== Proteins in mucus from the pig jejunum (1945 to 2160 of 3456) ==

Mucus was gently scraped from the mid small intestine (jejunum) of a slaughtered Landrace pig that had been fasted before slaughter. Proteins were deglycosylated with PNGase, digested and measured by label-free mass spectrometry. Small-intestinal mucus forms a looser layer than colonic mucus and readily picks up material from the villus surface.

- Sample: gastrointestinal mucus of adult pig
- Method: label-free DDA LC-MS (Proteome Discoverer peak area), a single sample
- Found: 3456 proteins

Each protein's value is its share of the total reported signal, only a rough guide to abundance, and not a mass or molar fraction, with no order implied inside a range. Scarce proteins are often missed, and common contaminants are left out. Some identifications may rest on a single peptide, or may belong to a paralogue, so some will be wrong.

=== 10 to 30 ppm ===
A0A5G2RD63 (Zinc finger protein 350); AAMDC (Uncharacterized protein); ABCC2 (ATP binding cassette subfamily C member 2); ABHD16A (Abhydrolase domain containing 16A); ACP1 (Low molecular weight phosphotyrosine protein phosphatase); AGMAT (Agmatinase); ALCAM (Activated leukocyte cell adhesion molecule); AMH (Muellerian-inhibiting factor); ANKS1A (Ankyrin repeat and sterile alpha motif domain containing 1A); APOE (Apolipoprotein E); APRT (Pribosyltran domain-containing protein); ARID1A (AT-rich interaction domain 1A); ARMC6 (Armadillo repeat containing 6); ARSA (Sulfatase domain-containing protein); ASF1A (Anti-silencing function 1A histone chaperone); ATP6V0A1 (ATPase H+ transporting V0 subunit a1); ATXN2L (Ataxin 2 like); AUH (AU RNA binding methylglutaconyl-CoA hydratase); BAX (Uncharacterized protein); BCL2L14 (BCL2 like 14); BSG (Uncharacterized protein); C19orf53 (Chromosome 19 open reading frame 53); C5orf51 (Chromosome 5 open reading frame 51); CA4 (Uncharacterized protein); CAPN2 (Calpain-2 catalytic subunit); CBFB (Core-binding factor subunit beta); CCAR1 (Cell division cycle and apoptosis regulator 1); CD38 (Uncharacterized protein); CD48 (Uncharacterized protein); CDK11B (Uncharacterized protein).
CFL2 (Cofilin-2); CHCHD2 (Coiled-coil-helix-coiled-coil-helix domain-containing protein 2); CHEK2 (Checkpoint kinase 2); CKAP5 (Cytoskeleton associated protein 5); CLDN4 (Claudin); CLUH (Clustered mitochondria protein homolog); CNP (2',3'-cyclic-nucleotide 3'-phosphodiesterase); CPSF6 (Cleavage and polyadenylation specific factor 6); CTPS2 (CTP synthase 2); CUL2 (Cullin 2); DCXR (Dicarbonyl and L-xylulose reductase); DDX23 (DEAD-box helicase 23); DDX46 (DEAD-box helicase 46); DDX60 (DExD/H-box helicase 60); DECR1 (Uncharacterized protein); DIAPH2 (Diaphanous related formin 2); DNAJA3 (DnaJ heat shock protein family (Hsp40) member A3); DNAJC3 (Uncharacterized protein); DNTTIP2 (Uncharacterized protein); ECE1 (Endothelin converting enzyme 1); ECE2 (26S proteasome non-ATPase regulatory subunit 2); EEA1 (Early endosome antigen 1); EIF2A (Eukaryotic translation initiation factor 2A); EIF2B2 (Eukaryotic translation initiation factor 2B subunit beta); EIF3M (Eukaryotic translation initiation factor 3 subunit M); EIF4G2 (Eukaryotic translation initiation factor 4 gamma 2); EIF4H (Uncharacterized protein); EIF5B (Eukaryotic translation initiation factor 5B); EMC3 (ER membrane protein complex subunit 3); EPB41 (Erythrocyte membrane protein band 4.1).
ERMP1 (Endoplasmic reticulum metallopeptidase 1); F1RP56 (ABC transmembrane type-1 domain-containing protein); FAH (Fumarylacetoacetase); FAM114A2 (Family with sequence similarity 114 member A2); FKBP15 (Peptidylprolyl isomerase); FKBP3 (Peptidylprolyl isomerase); FKBP5 (Peptidylprolyl isomerase); FLII (FLII actin remodeling protein); FLNC (Filamin C); FUCA2 (Alpha-L-fucosidase); G3BP2 (G3BP stress granule assembly factor 2); GALNT3 (Polypeptide N-acetylgalactosaminyltransferase); GCN1 (GCN1 activator of EIF2AK4); GDA (Guanine deaminase); GGA3 (Golgi associated, gamma adaptin ear containing, ARF binding protein 3); GMPPB (Mannose-1-phosphate guanylyltransferase catalytic subunit beta); GPATCH1 (G-patch domain containing 1); GSS (Glutathione synthetase); GTF2B (General transcription factor IIB); HAPLN4 (Hyaluronan and proteoglycan link protein 4); HDHD3 (Haloacid dehalogenase like hydrolase domain containing 3); HIBADH (3-hydroxyisobutyrate dehydrogenase); HIBCH (3-hydroxyisobutyryl-CoA hydrolase); HNF4A (Hepatocyte nuclear factor 4 alpha); HNRNPH3 (Heterogeneous nuclear ribonucleoprotein H3); HUWE1 (HECT, UBA and WWE domain containing E3 ubiquitin protein ligase 1); IARS (Isoleucine--tRNA ligase, cytoplasmic); IGF2BP2 (Insulin like growth factor 2 mRNA binding protein 2); IGF2R (Uncharacterized protein); IKZF1 (IKAROS family zinc finger 1).
IKZF2 (IKAROS family zinc finger 2); IMPA1 (Inositol monophosphatase 1); INPP5D (Inositol polyphosphate-5-phosphatase D); IPO5 (Uncharacterized protein); IPO9 (Importin 9); IRF6 (Interferon regulatory factor 6); ITIH1 (Inter-alpha-trypsin inhibitor heavy chain H1); ITIH2 (Inter-alpha-trypsin inhibitor heavy chain H2); KIF13B (Kinesin-like protein); LACTB (Lactamase beta); LCP2 (Lymphocyte cytosolic protein 2); LGALS3 (Galectin 3); LOC100523310 (GB1/RHD3-type G domain-containing protein); LRRFIP1 (LRR binding FLII interacting protein 1); LSM14A (Uncharacterized protein); MAN1A1 (Mannosyl-oligosaccharide 1,2-alpha-mannosidase IA); MAN2C1 (Mannosidase alpha class 2C member 1); MAP2K4 (Mitogen-activated protein kinase kinase 4); MAPK13 (Mitogen-activated protein kinase); MCM6 (DNA helicase); MECP2 (Methyl-CpG binding protein 2); MET (Hepatocyte growth factor receptor); METAP2 (Methionine aminopeptidase 2); MIA3 (MIA SH3 domain ER export factor 3); MRPL17 (Uncharacterized protein); MRPL24 (39S ribosomal protein L24, mitochondrial isoform X1); MRPL4 (Mitochondrial ribosomal protein L4); MRPS18B (Small ribosomal subunit protein mS40); MST1R (Macrophage stimulating 1 receptor); MTCH2 (Uncharacterized protein).
MTPAP (Mitochondrial poly(A) polymerase); MTREX (Exosome RNA helicase MTR4); NAT10 (RNA cytidine acetyltransferase); NCALD (Neurocalcin delta); NCBP3 (Nuclear cap binding subunit 3); NCSTN (Nicastrin); NDUFAB1 (NADH:ubiquinone oxidoreductase subunit AB1); NDUFB8 (NADH dehydrogenase [ubiquinone] 1 beta subcomplex subunit 8, mitochondrial); NELFB (Uncharacterized protein); NIT2 (Nitrilase family member 2); NT5C3A (5'-nucleotidase, cytosolic IIIA); NT5E (5'-nucleotidase ecto); NUDT4 (Uncharacterized protein); OPA1 (OPA1 mitochondrial dynamin like GTPase); OS9 (OS9 endoplasmic reticulum lectin); P15980 (SLA class II histocompatibility antigen, DQ haplotype C alpha chain); P15981 (SLA class II histocompatibility antigen, DQ haplotype D alpha chain); PAPSS1 (3'-phosphoadenosine 5'-phosphosulfate synthase 1); PARP3 (Poly(ADP-ribose) polymerase family member 3); PARP4 (Poly(ADP-ribose) polymerase family member 4); PCK2 (Phosphoenolpyruvate carboxykinase 2, mitochondrial); PDCD5 (Programmed cell death 5); PDHX (Dihydrolipoamide acetyltransferase component of pyruvate dehydrogenase complex); PEX14 (Peroxisomal biogenesis factor 14); PEX16 (Peroxisomal membrane protein PEX16); PGGT1B (Protein geranylgeranyltransferase type I subunit beta); PIN1 (Peptidyl-prolyl cis-trans isomerase); PITRM1 (Pitrilysin metallopeptidase 1); PLPP6 (Phospholipid phosphatase 6); PMPCB (Peptidase, mitochondrial processing beta subunit).
POLR2B (DNA-directed RNA polymerase subunit beta); POLR2C (RNA polymerase II subunit C); PPAP2C (Phosphatidic acid phosphatase type 2C isoform 1); PPCS (Phosphopantothenoylcysteine synthetase); PPP3CA (Serine/threonine-protein phosphatase); PPP6R1 (Protein phosphatase 6 regulatory subunit 1); PRKAR1A (cAMP-dependent protein kinase type I-alpha regulatory subunit); PRMT5 (Protein arginine N-methyltransferase 5); PTCD3 (Pentatricopeptide repeat domain 3); PTPN2 (Tyrosine-protein phosphatase non-receptor type); QARS (Glutamine--tRNA ligase); RAB9A (RAB9A, member RAS oncogene family); RABAC1 (Prenylated Rab acceptor protein 1); RAC1 (Rac family small GTPase 1); RANGAP1 (Ran GTPase activating protein 1); RAP2A (Ras-related protein Rap-2a); RAP2C (RAP2C, member of RAS oncogene family); RCN2 (Reticulocalbin 2); RDH13 (Retinol dehydrogenase 13); RMND1 (Required for meiotic nuclear division 1 homolog); RNF40 (Ring finger protein 40); RO60 (Ro60, Y RNA binding protein); ROCK2 (Rho-associated protein kinase 2); RPA1 (Replication protein A1); RPL35A (Uncharacterized protein); S100A13 (Protein S100-A13); S100A14 (Protein S100-A14 isoform X1); S100A9 (Uncharacterized protein); SCARB1 (Scavenger receptor class B member 1); SCRIB (Protein scribble homolog).
SEC16A (SEC16 homolog A, endoplasmic reticulum export factor); SEC23IP (SEC23 interacting protein); SEL1L (SEL1L adaptor subunit of ERAD E3 ubiquitin ligase); SELENOS (Selenoprotein S); SLC22A18 (Solute carrier family 22 member 18); SLC25A51 (Solute carrier family 25 member 51); SLC43A2 (Solute carrier family 43 member 2); SLC9A2 (Uncharacterized protein); SMPD3 (Sphingomyelin phosphodiesterase 3); SNRNP40 (Small nuclear ribonucleoprotein U5 subunit 40); SNX12 (Sorting nexin 12); SPATA13 (Uncharacterized protein); SRSF6 (Uncharacterized protein); STAT5A (Signal transducer and activator of transcription); STOM (Stomatin); SUGCT (Succinyl-CoA:glutarate-CoA transferase); SUPT5H (Transcription elongation factor SPT5); SUPT6H (Transcription elongation factor spt6); SYNGR2 (Synaptogyrin); SYNPO (Synaptopodin); TIMM10 (Translocase of inner mitochondrial membrane 10); TMX3 (Thioredoxin related transmembrane protein 3); TOP2A (DNA topoisomerase 2-alpha); TPD52L2 (TPD52 like 2); TRAPPC3 (Trafficking protein particle complex 3); TYMS (Uncharacterized protein); UBE2I (Uncharacterized protein); UBE2Q1 (Ubiquitin conjugating enzyme E2 Q1); UFL1 (Uncharacterized protein); VPS36 (Vacuolar protein sorting 36 homolog).
VSIG1 (NACHT domain-containing protein); VTI1A (Vesicle transport through interaction with t-SNAREs 1A); XRN2 (5'-3' exoribonuclease); XYLB (Xylulokinase); YLPM1 (YLP motif containing 1); ZYX (Zyxin).